# ckm1 creatine kinase, Salmo salar

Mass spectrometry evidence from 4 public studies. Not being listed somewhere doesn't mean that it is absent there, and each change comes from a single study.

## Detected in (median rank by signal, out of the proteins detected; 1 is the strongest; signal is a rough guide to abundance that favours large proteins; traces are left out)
* foodcrust [rank 8 of 190 (1 study)]
* blood plasma [rank 120 of 370 (1 study)]
* blood serum [rank 150 of 440 (1 study)]
* pituitary gland [rank 1800 of 9400 (1 study)]
* medulla oblongata [rank 3300 of 9100 (1 study)]
* optic tectum [rank 3800 of 9400 (1 study)]
* cerebellum [rank 4000 of 9300 (1 study)]
* telencephalon [rank 4500 of 9700 (1 study)]